Lcmt2 (tRNA wybutosine-synthesizing protein 4), Mus musculus

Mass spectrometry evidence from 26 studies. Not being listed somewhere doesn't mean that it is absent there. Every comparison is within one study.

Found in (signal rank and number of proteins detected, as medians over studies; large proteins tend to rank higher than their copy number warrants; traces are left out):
C2C12 myotubes	no. 1200 of 2400 (1 study)
Ba/F3 cells	no. 2300 of 5700 (1 study)
bEnd.3 cells	no. 2600 of 5600 (1 study)
embryonic stem cells	no. 2900 of 6100 (6 studies, 1600 to 5700)
LM3 cells	no. 2900 of 5800 (1 study)
prefrontal cortex	no. 2700 of 5100 (1 study)
activated CD4+ T cells	no. 2700 of 4800 (1 study)
spinal cord neural stem cells	no. 3100 of 5400 (1 study)
spinal cord stem cell cultures	no. 3800 of 7700 (1 study)
embryonic fibroblasts	no. 3700 of 6600 (2 studies, 3300 to 4200)
blood progenitor cells	no. 4800 of 8300 (1 study)
neuroblastoma tumor	no. 5100 of 8200 (2 studies, 3400 to 6700)

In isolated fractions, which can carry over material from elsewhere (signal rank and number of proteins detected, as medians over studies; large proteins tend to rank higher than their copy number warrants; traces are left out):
striatum, synaptosomes	no. 890 of 7800 (1 study)

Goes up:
activated vs naive [primary B cells from mouse lymph nodes]: quantified only in Activated control (n=3)
LPS and IL-4 (24 h) vs naive [CD19+ B cells sorted from lymph nodes of adult C57BL/6 mice]: quantified only in LPS + IL-4 (n=3)
anti-CD40 (40 h) vs naive [B cells purified from lymph nodes of adult C57BL/6 mice]: quantified only in CD40 (n=3)
anti-CD40 + IL-4 (40 h) vs naive [B cells purified from lymph nodes of adult C57BL/6 mice]: quantified only in CD40 + IL-4 (n=3)
anti-IgM + anti-CD40 + IL-4 (40 h) vs naive [B cells purified from lymph nodes of adult C57BL/6 mice]: quantified only in IgM + CD40 + IL-4 (n=3)
anti-IgM + IL-4 (40 h) vs naive [B cells purified from lymph nodes of adult C57BL/6 mice]: quantified only in IgM + IL-4 (n=3)
FOXK1 overexpression vs empty vector, both activated with CD3/CD28 for 48 h [primary CD4+ T cells from mice transduced with a Foxk1 vector vs primary CD4+ T cells from mice transduced with an empty vector]: 1.6× (n=4)
CD3/CD28 stimulation for 48 h vs not stimulated, Foxk1 knockout [CD8+ T cells from wild-type mice]: 2.5× (n=4)

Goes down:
50 nM rapamycin (40 h) vs DMSO in Ctu1 knockout cells [mouse EPP2 pancreatic cancer cells with doxycycline-induced Cas9]: 1.5× (n=5)
6-AN/Cys@ZIF-8 (24 h) vs untreated [mouse Hepa1-6 hepatoma cells]: 1.7× (n=4)
postnatal day 15 vs day 10 [oocytes isolated from mouse ovaries]: quantified only in P10 (n=6)
early diplotene vs late pachytene spermatocytes [sorted male germ cells from mouse testis]: quantified only in Late pachytene (n=3)